Schizosaccharomyces pombe SPBC3D6.13c (Uncharacterized protein C3D6.13c)

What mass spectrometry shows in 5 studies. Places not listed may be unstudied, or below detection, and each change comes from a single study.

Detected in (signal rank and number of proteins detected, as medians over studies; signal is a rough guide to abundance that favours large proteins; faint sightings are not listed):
cultured cells	no. 720 of 1800 (4 studies, 520 to 780)

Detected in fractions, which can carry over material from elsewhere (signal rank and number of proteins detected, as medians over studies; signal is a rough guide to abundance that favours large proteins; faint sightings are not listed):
cultured cells, culture medium	no. 210 of 2800 (1 study)

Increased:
culture medium of Schizosaccharomyces pombe cells grown in defined synthetic medium for 12 h; phosphate starvation for 12 h vs phosphate-replete medium: 2.6x (n=3)